**DG 24:0_18:1**

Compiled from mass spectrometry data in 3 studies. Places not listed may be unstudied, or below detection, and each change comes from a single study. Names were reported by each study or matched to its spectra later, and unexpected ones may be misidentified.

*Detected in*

- basal ganglia (Mus musculus); 2 studies
- cerebellum (Mus musculus); 2 studies
- cerebral cortex (Mus musculus); 2 studies
- hippocampus (Mus musculus); 2 studies
- hypothalamus (Mus musculus); 2 studies
- medulla (Mus musculus); 2 studies
- midbrain (Mus musculus); 2 studies
- olfactory bulb (Mus musculus); 2 studies
- pons (Mus musculus); 2 studies
- thalamus (Mus musculus); 2 studies
- adrenal gland (Mus musculus); 1 study
- brain (Mus musculus); 1 study
- brown adipose tissue (Mus musculus); 1 study
- ear skin (Mus musculus); 1 study
- kidney (Mus musculus); 1 study
- small intestine (Mus musculus); 1 study

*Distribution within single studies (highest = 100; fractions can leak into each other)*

- Mus musculus: pons 100, medulla 98, cerebellum 70, thalamus 57, down to olfactory bulb 8

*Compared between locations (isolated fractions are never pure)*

- brain regions of 92-week-old wild-type C57BL/6N mice | cerebellum vs cerebral cortex | 3.7x higher (n=16)